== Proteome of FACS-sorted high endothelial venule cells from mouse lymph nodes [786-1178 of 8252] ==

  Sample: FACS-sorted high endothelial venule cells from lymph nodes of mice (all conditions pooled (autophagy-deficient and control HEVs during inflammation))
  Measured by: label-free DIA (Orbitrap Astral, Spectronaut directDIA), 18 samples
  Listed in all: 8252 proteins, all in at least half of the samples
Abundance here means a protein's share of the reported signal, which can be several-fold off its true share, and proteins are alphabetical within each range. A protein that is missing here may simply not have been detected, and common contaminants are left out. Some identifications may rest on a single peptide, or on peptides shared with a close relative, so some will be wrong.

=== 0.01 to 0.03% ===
Ablim1 [Q8K4G5]; Acaa1a [Q921H8]; Acads [Q07417]; Acadvl [P50544]; Ace [P09470]; Acin1 [Q9JIX8]; Acp1 [Q9D358]; Acsf2 [Q8VCW8]; Actn2 [Q9JI91]; Adam10 [O35598]; Adgrf5 [G5E8Q8]; Adh5 [P28474]; Aldh6a1 [Q9EQ20]; Aldh9a1 [Q9JLJ2]; Anxa4 [P97429]; Aoc3 [O70423]; Ap2a2 [P17427]; Ap2s1 [P62743]; Apmap [Q9D7N9]; Arcn1 [Q5XJY5]; Arf4 [P61750]; Arl6ip1 [Q9JKW0]; Asah1 [Q9WV54]; Atl3 [Q91YH5]; Atp5mg [Q9CPQ8]; Atp5mk [Q78IK2]; Btnl9 [Q8BJE2]; Ca1 [P13634].
Cat [P24270]; Cbr1 [P48758]; Cbx5 [Q61686]; Cct4 [P80315]; Cct6a [P80317]; Cct7 [P80313]; Cd151 [O35566]; Cd300lg [Q1ERP8]; Cd81 [P35762]; Chchd3 [Q9CRB9]; Cisd1 [Q91WS0]; Cnbp [P53996]; Cndp2 [Q9D1A2]; Copb1 [Q9JIF7]; Copg1 [Q9QZE5]; Coro1b [Q9WUM3]; Cox6a1 [P43024]; Cpne1 [Q8C166]; Cpne3 [Q8BT60]; Crk [Q64010]; Cstb [Q62426]; Ctbp1 [O88712]; Ctsc [P97821]; Dazap1 [Q9JII5]; Dbnl [Q62418]; Dcps [Q9DAR7]; Ddx1 [Q91VR5]; Dhx15 [O35286].
Dmac2 [Q9D7K5]; Dnaja2 [Q9QYJ0]; Dnajc8 [Q6NZB0]; Dnm2 [P39054]; Dnpep [Q9Z2W0]; Dpy30 [Q99LT0]; Dusp3 [Q9D7X3]; Dync1li1 [Q8R1Q8]; Dynlrb1 [P62627]; Ech1 [O35459]; Ehd3 [Q9QXY6]; Eif2s2 [Q99L45]; Eif3c [Q8R1B4]; Elob [P62869]; Emc1 [Q8C7X2]; Epb41l2 [O70318]; Esyt2 [Q3TZZ7]; Etfdh [Q921G7]; Fahd2a [Q3TC72]; FAM120A [Q6A0A9]; Fbln1 [Q08879]; Fhod1 [Q6P9Q4]; Filip1l [Q6P6L0]; Fis1 [Q9CQ92]; Fkbp10 [Q61576]; Flot2 [Q60634]; Fmo2 [Q8K2I3]; Fubp3 [A2AJ72].
Gar1 [Q9CY66]; Gdi1 [P50396]; Git1 [Q68FF6]; Glg1 [Q61543]; Glyr1 [Q922P9]; Gng11 [P61953]; Gpd1 [P13707]; Gpx4 [O70325]; Grb2 [Q60631]; Gstt2 [Q61133]; H2bc21 [Q64524]; Hint2 [Q9D0S9]; Hmga1 [P17095]; Hmgn2 [P09602]; Hnrnpdl [Q9Z130]; Hprt1 [P00493]; Hpx [Q91X72]; Hsd17b4 [P51660]; Idh3b [Q91VA7]; Ifi204 [P0DOV2]; Ifi47 [Q61635]; Igha [A0A0A6YXW6]; Ilf2 [Q9CXY6]; Ilf3 [Q9Z1X4]; Ilkap [Q8R0F6]; Itgb4 [A2A863]; Jak1 [P52332]; Kars1 [Q99MN1].
Kras [P32883]; Lama5 [Q61001]; Lap3 [Q9CPY7]; Lima1 [Q9ERG0]; Lsm4 [Q9QXA5]; Lsm6 [P62313]; Lsm8 [Q6ZWM4]; Lum [P51885]; Lypla1 [P97823]; Macroh2a2 [Q8CCK0]; Map2k1 [P31938]; Mapk1 [P63085]; Matr3 [Q8K310]; Mbnl2 [Q8C181]; Mcm3 [P25206]; Mtdh [Q80WJ7]; Mtpn [P62774]; Nap1l1 [P28656]; Nap1l4 [Q78ZA7]; Naxe [Q8K4Z3]; Ncstn [P57716]; Ndufa13 [Q9ERS2]; Ndufa5 [Q9CPP6]; Ndufa8 [Q9DCJ5]; Ndufb1 [P0DN34]; Ndufb11 [O09111]; Ndufb3 [Q9CQZ6]; Ndufb8 [Q9D6J5].
Ndufs4 [Q9CXZ1]; Ndufs5 [Q99LY9]; Ndufs7 [Q9DC70]; Ndufv1 [Q91YT0]; Nop56 [Q9D6Z1]; Nop58 [Q6DFW4]; Npc2 [Q9Z0J0]; Nptn [P97300]; Nucb2 [P81117]; Nutf2 [P61971]; Ostc [Q78XF5]; Pa2g4 [P50580]; Pabpn1 [Q8CCS6]; Pak2 [Q8CIN4]; Pakap [O54931]; Pard3 [Q99NH2]; Parvb [Q9ES46]; Pbrm1 [Q8BSQ9]; Pdcd6ip [Q9WU78]; Pdha1 [P35486]; Pgls [Q9CQ60]; Plg [P20918]; Plpp1 [Q61469]; Pmpcb [Q9CXT8]; Pnp [P23492]; Ppard [P35396]; Ppic [P30412]; Ppp1cb [P62141].
Prkar1a [Q9DBC7]; Prpf19 [Q99KP6]; Prpf8 [Q99PV0]; Psip1 [Q99JF8]; Psmb9 [P28076]; Psmc1 [P62192]; Psmc3 [O88685]; Psmd11 [Q8BG32]; Ptgs1 [P22437]; Qdpr [Q8BVI4]; Qki [Q9QYS9]; Rab21 [P35282]; Ranbp1 [P34022]; Rbbp4 [Q60972]; Rbm14 [Q8C2Q3]; Rbmxl1 [Q91VM5]; Rbp1 [Q00915]; Rbp7 [Q9EPC5]; Rcn1 [Q05186]; Rer1 [Q9CQU3]; Rhoc [Q62159]; Rnf213 [E9Q555]; Rnps1 [Q99M28]; Rpap1 [Q80TE0]; Rpl30 [P62889]; Rpl35 [Q6ZWV7]; Rpl37a [P61514]; Rpl38 [Q9JJI8].
Rpl39 [P62892]; Rps26 [P62855]; Rps29 [P62274]; RTRAF [Q9CQE8]; Ruvbl1 [P60122]; S100a16 [Q9D708]; S100a9 [P31725]; Sacm1l [Q9EP69]; Safb2 [Q80YR5]; Sar1b [Q9CQC9]; Sarnp [Q9D1J3]; Scarb2 [O35114]; Sec11a [Q9R0P6]; Sec61a1 [P61620]; Sec62 [Q8BU14]; Selenof [Q9ERR7]; Serpina1d [Q00897]; Serpina1f [Q9DCQ7]; Sf1 [Q64213]; Sf3a3 [Q9D554]; Sf3b1 [Q99NB9]; Sf3b3 [Q921M3]; Sf3b6 [P59708]; Shmt2 [Q9CZN7]; Slc25a11 [Q9CR62]; Slc25a12 [Q8BH59]; Slc44a2 [Q8BY89]; Smarca5 [Q91ZW3].
Smc1a [Q9CU62]; Smu1 [Q3UKJ7]; Snap23 [O09044]; Snd1 [Q78PY7]; Snrnp200 [Q6P4T2]; Snrpa1 [P57784]; Snrpc [Q62241]; Snx2 [Q9CWK8]; Sorbs3 [Q9R1Z8]; Sparc [P07214]; Spcs2 [Q9CYN2]; Spcs3 [Q6ZWQ7]; Sqor [Q9R112]; Srsf6 [Q3TWW8]; Stim1 [P70302]; Surf4 [Q64310]; Tcp1 [P11983]; Tgtp2/Tgtp1 [Q3T9E4]; Thrap3 [Q569Z6]; Tjp2 [Q9Z0U1]; Tmem109 [Q3UBX0]; Tmsb10 [Q6ZWY8]; Tmx1 [Q8VBT0]; Tomm5 [B1AXP6]; Top1 [Q04750]; Top2b [Q64511]; Tpd52l2 [Q9CYZ2]; Tspan9 [Q8BJU2].
Txndc17 [Q9CQM5]; Txndc5 [Q91W90]; Txnl1 [Q8CDN6]; Ube2i [P63280]; Ube2l3 [P68037]; Upp1 [P52624]; Uqcr10 [Q8R1I1]; Usp5 [P56399]; Utrn [E9Q6R7]; Vamp5 [Q9Z2P8]; Vars1 [Q9Z1Q9]; Vasp [P70460]; Vps35 [Q9EQH3]; Vwa5a [Q99KC8]; Wasf2 [Q8BH43]; Yes1 [Q04736]; Zbed5 [B2RPU8]; Znf207 [Q9JMD0].

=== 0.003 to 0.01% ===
Ablim3 [Q69ZX8]; Acad9 [Q8JZN5]; Actl6a [Q9Z2N8]; Agk [Q9ESW4]; Arf6 [P62331]; Arhgef15 [Q5FWH6]; Arl8a [Q8VEH3]; Arl8b [Q9CQW2]; Armc10 [Q9D0L7]; Arpc5l [Q9D898]; Atp5mj [P56379]; Baz1b [Q9Z277]; Bcat2 [O35855]; Blmh [Q8R016]; Brk1 [Q91VR8]; Bst1 [Q64277]; Calcrl [Q9R1W5]; Cct5 [P80316]; Ccz1 [Q8C1Y8]; Cdc37 [Q61081]; Cfl2 [P45591]; Chtop [Q9CY57]; Copb2 [O55029]; Dnajc3 [Q91YW3]; Dock9 [Q8BIK4]; Dsp [E9Q557].
Dync1i2 [O88487]; Eif1 [P48024]; Eif4h [Q9WUK2]; Erg [P81270]; Esd [Q9R0P3]; Exoc3l2 [D3YUP5]; Fcgrt [Q61559]; Fkbp5 [Q64378]; Fkbp9 [Q9Z247]; Flot1 [O08917]; Galnt1 [O08912]; Gbp5 [Q8CFB4]; Gemin5 [Q8BX17]; Gls [D3Z7P3]; Glul [P15105]; Gnaq [P21279]; Golm1 [Q91XA2]; Gtf2i [Q9ESZ8]; Hdgfl3 [Q9JMG7]; Hexb [P20060]; Hip1 [Q8VD75]; Hmgcl [P38060]; Hsd17b12 [O70503]; Iffo1 [Q8BXL9]; Ifi35 [Q9D8C4]; Ighm [P01872].
Impa1 [O55023]; Inpp1 [P49442]; Jam2 [Q9JI59]; Lamb1 [P02469]; Lgmn [O89017]; Lmf2 [Q8C3X8]; Lrrc8a [Q80WG5]; Lsm2 [O35900]; Luc7l2 [Q7TNC4]; Lxn [P70202]; Lyz1 [P17897]; Man1a1 [P45700]; Maoa [Q64133]; Marcksl1 [P28667]; Mndal [D0QMC3]; Mrpl12 [Q9DB15]; Mta2 [Q9R190]; Myct1 [Q8R411]; Myef2 [Q8C854]; Myo18a [Q9JMH9]; Myo6 [Q64331]; Naga [Q9QWR8]; Naglu [O88325]; Nans [Q99J77]; Ndufa2 [Q9CQ75]; Nipsnap2 [O55126].
Nsfl1c [Q9CZ44]; Palmd [Q9JHU2]; Parva [Q9EPC1]; Pdcd6 [P12815]; Pgam1 [Q9DBJ1]; Phf5a [P83870]; Pibf1 [E9Q6K3]; Pitpna [P53810]; Preb [Q9WUQ2]; Psma3 [O70435]; Psmc6 [P62334]; Purb [O35295]; Pygb [Q8CI94]; Rab5b [P61021]; Rab8a [P55258]; Rasal3 [Q8C2K5]; Rbbp9 [O88851]; Rbpms [Q9WVB0]; Rcc2 [Q8BK67]; Rnh1 [Q91VI7]; Rtcb [Q99LF4]; Samm50 [Q8BGH2]; Sepsecs [Q6P6M7]; Sf3a1 [Q8K4Z5]; Sfxn1 [Q99JR1]; Sgta [Q8BJU0].
Slc3a2 [P10852]; Slc4a1 [P04919]; Smc3 [Q9CW03]; Sncg [Q9Z0F7]; Sorbs1 [Q62417]; Sptlc1 [O35704]; Srrt [Q99MR6]; St3gal6 [Q8VIB3]; Synm [Q70IV5]; Tcea1 [P10711]; Tfg [Q9Z1A1]; Thbs1 [P35441]; Tm9sf4 [Q8BH24]; Tor3a [Q9ER38]; Tsg101 [Q61187]; Ube2d2 [P62838]; Vwf [Q8CIZ8]; Zmpste24 [Q80W54]; Zmym6 [Q8BS54].